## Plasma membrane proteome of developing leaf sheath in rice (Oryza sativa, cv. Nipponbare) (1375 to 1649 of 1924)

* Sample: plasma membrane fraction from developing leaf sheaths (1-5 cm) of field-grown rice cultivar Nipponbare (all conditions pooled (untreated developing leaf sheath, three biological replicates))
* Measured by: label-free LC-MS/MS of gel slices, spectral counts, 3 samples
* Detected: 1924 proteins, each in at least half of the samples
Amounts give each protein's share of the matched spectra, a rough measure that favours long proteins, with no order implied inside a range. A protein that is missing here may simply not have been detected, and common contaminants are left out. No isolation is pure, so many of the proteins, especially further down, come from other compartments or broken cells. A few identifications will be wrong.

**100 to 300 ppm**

| gene or accession | protein |
| --- | --- |
| A0A0E0HNJ0 | Microtubule-associated protein 70-2 |
| B1157F09.10 | Putative SAC domain protein 9 |
| Os06g0644100 | Os06g0644100 protein |
| OsI_15722 | AA_TRNA_LIGASE_II domain-containing protein |

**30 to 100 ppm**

| gene or accession | protein name |
| --- | --- |
| A0A0E0FIE5 | EF-hand domain-containing protein |
| A0A0E0FLA2 | protein disulfide-isomerase |
| A0A0E0FRW8 | Ribosomal_L28e domain-containing protein |
| A0A0E0FS04 | Lipase_3 domain-containing protein |
| A0A0E0FT47 | MACPF domain-containing protein |
| A0A0E0FTC6 | Calcyclin-binding protein |
| A0A0E0FVL6 | Uncharacterized protein |
| A0A0E0FVR1 | Ras-related protein Rab11C |
| A0A0E0FVX2 | Aa_trans domain-containing protein |
| A0A0E0FXK4 | AP-4 complex subunit epsilon |
| A0A0E0FZQ3 | Protein disulfide-isomerase |
| A0A0E0G0M3 | Uncharacterized protein |
| A0A0E0G252 | V-type proton ATPase catalytic subunit A |
| A0A0E0G433 | Peroxidase |
| A0A0E0GAI3 | ELMO domain-containing protein |
| A0A0E0GBC9 | RmlD_sub_bind domain-containing protein |
| A0A0E0GD96 | Usp domain-containing protein |
| A0A0E0GGL9 | Gnk2-homologous domain-containing protein |
| A0A0E0GHY2 | Cytochrome b561 and DOMON domain-containing protein |
| A0A0E0GHZ2 | STAS domain-containing protein |
| A0A0E0GIZ4 | Digalactosyldiacylglycerol synthase 2, chloroplastic |
| A0A0E0GLV6 | Endoglucanase |
| A0A0E0GMM7 | Calmodulin-binding protein MPCBP |
| A0A0E0GRK8 | Small ribosomal subunit protein eS21 |
| A0A0E0GSJ4 | Uncharacterized protein |
| A0A0E0GTD5 | non-specific serine/threonine protein kinase |
| A0A0E0GTZ3 | Protein kinase domain-containing protein |
| A0A0E0GUK0 | Cell differentiation protein rcd1 |
| A0A0E0GV03 | TPX2 domain-containing protein |
| A0A0E0GWK5 | CRAL-TRIO domain-containing protein |
| A0A0E0GYB3 | Tr-type G domain-containing protein |
| A0A0E0H0B1 | SAM domain-containing protein |
| A0A0E0H0N5 | Receptor-like serine/threonine-protein kinase |
| A0A0E0H123 | Kinesin motor domain-containing protein |
| A0A0E0H4E0 | SSD domain-containing protein |
| A0A0E0H4H8 | Gamma-tubulin complex component |
| A0A0E0H7T1 | RCK N-terminal domain-containing protein |
| A0A0E0HA08 | arginine--tRNA ligase |
| A0A0E0HAY1 | TPR_REGION domain-containing protein |
| A0A0E0HDL7 | NAC-A/B domain-containing protein |
| A0A0E0HHZ8 | CCT-beta |
| A0A0E0HJ73 | HABP4_PAI-RBP1 domain-containing protein |
| A0A0E0HKE5 | Uncharacterized protein |
| A0A0E0HLJ6 | protein disulfide-isomerase |
| A0A0E0HMH6 | Mechanosensitive ion channel protein |
| A0A0E0HNP0 | Uncharacterized protein |
| A0A0E0HNT5 | Ras-related protein Rab-21 |
| A0A0E0HQL0 | DUF7032 domain-containing protein |
| A0A0E0HSD7 | Protein kinase domain-containing protein |
| A0A0E0HXY8 | DUF632 domain-containing protein |
| A0A0E0I123 | Casein kinase II subunit beta |
| A0A0E0I3N3 | 40S ribosomal protein SA |
| A0A0E0I4K3 | Ras-related protein RABA5a |
| A0A0E0I534 | beta-glucosidase |
| A0A0E0I560 | Peptidase A1 domain-containing protein |
| A0A0E0I5Q0 | Potassium transporter |
| A0A0E0I6A3 | S-acyltransferase |
| A0A0E0I9A8 | Thioredoxin domain-containing protein |
| A0A0E0IAK0 | Protein kinase domain-containing protein |
| A0A0E0IE42 | FAD-binding FR-type domain-containing protein |
| A0A0E0IF07 | NTF2 domain-containing protein |
| A0A0E0IFY6 | Hyperosmolality-gated Ca2+ permeable channel 1.4 |
| A0A0E0IH87 | X8 domain-containing protein |
| A0A0E0IHZ0 | UBD domain-containing protein |
| A0A0E0ILV3 | Aa_trans domain-containing protein |
| A0A0E0IPA0 | Jacalin-type lectin domain-containing protein |
| A0A0E0ISM7 | MFS domain-containing protein |
| A0A0E0IYP7 | Syntaxin-6_N domain-containing protein |
| A0A0E0J346 | Uncharacterized protein |
| A0A0E0J5A4 | Protein kinase domain-containing protein |
| A0A0E0JBY8 | At3g05675-like ankyrin-like domain-containing protein |
| A6N081 | 4-hydroxy-4-methyl-2-oxoglutarate aldolase |
| A6N104 | Chlorophyll a-b binding protein, chloroplastic |
| AOC | Allene oxide cyclase, chloroplastic |
| B1358B12.15 | B1358B12.15 protein |
| B1377B10.21 | Calcium load-activated calcium channel |
| BBa0100B19.1 | NIP |
| BIG | Auxin transport protein BIG |
| COPT4 | Copper transport protein |
| CYP51 | Sterol 14-demethylase |
| ERS1 | Probable ethylene response sensor 1 |
| F1DK64 | MBF1 transcription factor |
| GOS2 | Protein translation factor SUI1 homolog |
| H0215F08.9 | H0215F08.9 protein |
| H0306F03.5 | H0306F03.5 protein |
| H0613H07.5 | H0613H07.5 protein |
| H0702G05.4 | H0702G05.4 protein |
| HMA9 | Cation-transporting ATPase HMA5 |
| LOC_Os03g04370 | Expressed protein |
| LOC_Os03g11410 | Mitochondrial processing peptidase beta subunit, mitochondrial, putative, expressed |
| LOC_Os03g21550 | Eukaryotic translation initiation factor 2 beta subunit, putative, expressed |
| LOC_Os03g22740 | Nucleolar protein NOP5, putative, expressed |
| LOC_Os03g47410 | Gag-pol polyprotein |
| LOC_Os10g36870 | Os10g0512700 protein |
| LOC_Os10g38800 | Leucine Rich Repeat family protein, expressed |
| LOC_Os11g04220 | HEAT repeat family protein, expressed |
| LOC_Os11g07680 | Dirigent protein |
| LOC_Os11g08300 | Aldehyde dehydrogenase |
| LOC_Os11g42660 | Leucine Rich Repeat family protein, expressed |
| LOC_Os11g47320 | Expressed protein |
| LOC_Os12g03880 | 60S acidic ribosomal protein P0 |
| LOC_Os12g38140 | Expressed protein |
| LOC_Os12g38150 | Os12g0569300 protein |
| MDAR3 | Monodehydroascorbate reductase 3, cytosolic |
| MRS2-I | Magnesium transporter MRS2-I |
| NAD9 | NADH dehydrogenase [ubiquinone] iron-sulfur protein 3 |
| OJ1065_B06.19-1 | Chlorophyll a-b binding protein, chloroplastic |
| OJ1134F05.16 | non-specific serine/threonine protein kinase |
| OJ1343_D04.104 | Chloroplast 50S ribosomal protein L14 |
| OJ1351_C05.119 | Reticulon-like protein |
| OJ1710_H11.105-1 | Os07g0592200 protein |
| Os01g0103100 | Os01g0103100 protein |
| Os01g0128400 | Os01g0128400 protein |
| Os01g0138900 | Dipeptide epimerase |
| Os01g0281400 | Coatomer subunit beta-2 |
| Os01g0360600 | Dephospho-CoA kinase |
| Os01g0723200 | 40S ribosomal protein S24 |
| Os01g0821700 | Os01g0821700 protein |
| Os01g0860900 | Os01g0860900 protein |
| Os01g0915800 | Peptidylprolyl isomerase |
| Os01g0925300 | S-acyltransferase |
| Os01g0933900 | Os01g0933900 protein |
| Os01g0964133 | Os01g0964133 protein |
| Os02g0123500 | Os02g0123500 protein |
| Os02g0208100 | ADP,ATP carrier protein |
| Os02g0209100 | Coatomer subunit beta'-2 |
| Os02g0221600 | Os02g0221600 protein |
| Os02g0246300 | Os02g0246300 protein |
| Os02g0715400 | Os02g0715400 protein |
| Os02g0753800 | Annexin |
| Os02g0829900 | Probable protein BRICK1 |
| Os03g0200600 | Os03g0200600 protein |
| Os03g0289200 | Protein YIPF |
| Os03g0743400 | Probable histone H2A variant 3 |
| Os03g0833300 | Os03g0833300 protein |
| Os04g0118500 | Peptidyl-prolyl cis-trans isomerase |
| Os04g0472500 | Os04g0472500 protein |
| Os04g0639000 | Os04g0639000 protein |
| Os04g0644100 | OSJNBa0033G05.11 protein |
| Os05g0172300 | Os05g0172300 protein |
| Os05g0208000 | Os05g0208000 protein |
| Os05g0238400 | Os05g0238400 protein |
| Os05g0391200 | Os05g0391200 protein |
| Os05g0398800 | Os05g0398800 protein |
| Os05g0436100 | Os05g0436100 protein |
| Os05g0436900 | S-acyltransferase |
| Os05g0566800 | Cold acclimation protein COR413-TM1 |
| Os05g0585400 | Probable protein ABIL4 |
| Os06g0119600 | Os06g0119600 protein |
| Os06g0139900 | Proteasome subunit beta |
| Os06g0150400 | Os06g0150400 protein |
| Os06g0152000 | Os06g0152000 protein |
| Os06g0207500 | Os06g0207500 protein |
| Os06g0237800 | Os06g0237800 protein |
| Os06g0260500 | 3-ketoacyl-CoA synthase |
| Os06g0275700 | RING-type E3 ubiquitin transferase |
| Os06g0284800 | Os06g0284800 protein |
| Os06g0601100 | Os06g0601100 protein |
| Os06g0646500 | Os06g0646500 protein |
| Os07g0111600 | Purple acid phosphatase |
| Os07g0456700 | Os07g0456700 protein |
| Os07g0562700 | Chlorophyll a-b binding protein, chloroplastic |
| Os07g0572600 | Os07g0572600 protein |
| Os07g0632800 | Os07g0632800 protein |
| Os08g0102100 | Nicalin |
| Os08g0225000 | Os08g0225000 protein |
| Os08g0386300 | Cytochrome b5-like |
| Os08g0405700 | Os08g0405700 protein |
| Os09g0115600 | MAP3K protein kinase-like protein |
| Os09g0411700 | Peptidyl-prolyl cis-trans isomerase |
| Os09g0497400 | Os09g0497400 protein |
| Os09g0509300 | Os09g0509300 protein |
| Os12g0119800 | Os12g0119800 protein |
| Os12g0121100 | Os12g0121100 protein |
| OsCyp3 | Peptidyl-prolyl cis-trans isomerase |
| OsI_02040 | Protein kinase domain-containing protein |
| OsI_027940 | Uncharacterized protein OsI_027940 |
| OsI_02921 | Protein SGT1 homolog |
| OsI_03677 | X8 domain-containing protein |
| OsI_03979 | Secretory carrier-associated membrane protein |
| OsI_05215 | OMPdecase domain-containing protein |
| OsI_05344 | Uncharacterized protein |
| OsI_05839 | RNA helicase |
| OsI_06922 | Rac-like GTP-binding protein 7 |
| OsI_07012 | GTPase activating protein 1 |
| OsI_07899 | Elongation factor Tu |
| OsI_08181 | Uncharacterized protein |
| OsI_08688 | Uncharacterized protein |
| OsI_09551 | Protein kinase domain-containing protein |
| OsI_10041 | MFS domain-containing protein |
| OsI_10302 | Peptidase A1 domain-containing protein |
| OsI_10347 | NADH dehydrogenase [ubiquinone] 1 alpha subcomplex subunit 13 |
| OsI_11240 | Peptidase_S9 domain-containing protein |
| OsI_12206 | ABC transporter domain-containing protein |
| OsI_13052 | Lipase_GDSL domain-containing protein |
| OsI_13894 | ENT domain-containing protein |
| OsI_14222 | LEA_2 domain-containing protein |
| OsI_15774 | Uncharacterized protein |
| OsI_16091 | PPM-type phosphatase domain-containing protein |
| OsI_16110 | PPM-type phosphatase domain-containing protein |
| OsI_16505 | MI domain-containing protein |
| OsI_17494 | Uncharacterized protein |
| OsI_18377 | Uncharacterized protein |
| OsI_18533 | Dihydrolipoyl dehydrogenase |
| OsI_20190 | Delta-1-pyrroline-5-carboxylate synthase |
| OsI_20428 | Proteasome subunit alpha type |
| OsI_20515 | Usp domain-containing protein |
| OsI_20721 | ER lumen protein-retaining receptor |
| OsI_20997 | 60S ribosomal protein L18a |
| OsI_21727 | Mitogen-activated protein kinase |
| OsI_21921 | DUF862 domain-containing protein |
| OsI_22502 | Signal peptidase I |
| OsI_24186 | Uncharacterized protein |
| OsI_25100 | Uncharacterized protein |
| OsI_26504 | Hydrolase_4 domain-containing protein |
| OsI_29049 | Protein kinase domain-containing protein |
| OsI_29327 | NADH-u_ox-rdase domain-containing protein |
| OsI_30161 | PEROXIDASE_4 domain-containing protein |
| OsI_30411 | Ribonucleoside-diphosphate reductase |
| OsI_33775 | Uncharacterized protein |
| OsI_36028 | Glyco_18 domain-containing protein |
| OsI_36586 | H/ACA ribonucleoprotein complex subunit |
| OsI_38419 | Uncharacterized protein |
| OsI_39024 | TPR_REGION domain-containing protein |
| OsI_39209 | Fatty acid hydroxylase domain-containing protein |
| OSJNBa0006L06.21 | non-specific serine/threonine protein kinase |
| OSJNBa0027G07.8 | OSJNBa0027G07.8 protein |
| OSJNBa0053E05.13 | Hyaluronan/mRNA-binding protein domain-containing protein |
| OSJNBa0069D17.1 | OSJNBa0069D17.1 protein |
| OSJNBa0088H09.14 | OSJNBa0088H09.14 protein |
| OSJNBb0036F07.15 | Emp24/gp25L/p24 family protein, expressed |
| OSJNBb0042G06.4 | Putative pattern formation protein GNOM |
| OsJ_00667 | Uncharacterized protein |
| OsJ_02180 | Ubiquitin carboxyl-terminal hydrolase |
| OsJ_02383 | Uncharacterized protein |
| OsJ_02750 | AB hydrolase-1 domain-containing protein |
| OsJ_04265 | Usp domain-containing protein |
| OsJ_04571 | Uncharacterized protein |
| OsJ_04718 | S-formylglutathione hydrolase |
| OsJ_05142 | AUGMIN subunit 4 |
| OsJ_05702 | AB hydrolase-1 domain-containing protein |
| OsJ_07873 | Dehydrin |
| OsJ_08415 | PLAT domain-containing protein |
| OsJ_09639 | AB hydrolase-1 domain-containing protein |
| OsJ_10255 | SHSP domain-containing protein |
| OsJ_10532 | Uncharacterized protein |
| OsJ_17990 | GOLD domain-containing protein |
| OsJ_21404 | Phospholipid-transporting ATPase |
| OsJ_21738 | Transmembrane 9 superfamily member |
| OsJ_24493 | 60S ribosomal protein L44 |
| OsJ_24632 | Oxygen-evolving enhancer protein 3, chloroplastic |
| OsJ_24678 | Uncharacterized protein |
| OsJ_31316 | DUF641 domain-containing protein |
| OsJ_32200 | DUF7032 domain-containing protein |
| OsJ_34302 | Prefoldin subunit 2 |
| OsJ_36127 | ubiquitinyl hydrolase 1 |
| P0030G02.24-1 | Os02g0170900 protein |
| P0445E10.4-1 | Katanin p60 ATPase-containing subunit A1 |
| P0618H09.15 | Os07g0674700 protein |
| P0681B11.31-1 | Membrane protein-like |
| P0681F05.133 | Os07g0531600 protein |
| P0708B04.3-1 | Os08g0442300 protein |
| PP2A3 | Serine/threonine-protein phosphatase PP2A-3 catalytic subunit |
| prx27 | Peroxidase |
| prx59 | Peroxidase |
| psbE | Cytochrome b559 subunit alpha |
| Q53RK3 | MAPEG family, putative |
| RBCS | Ribulose bisphosphate carboxylase small subunit, chloroplastic 1 |
| RCS1 | Cysteine synthase |
| tchqd1 | Tetrachlorohydroquinone dehalogenase |
| VIPP1 | Membrane-associated protein VIPP1, chloroplastic |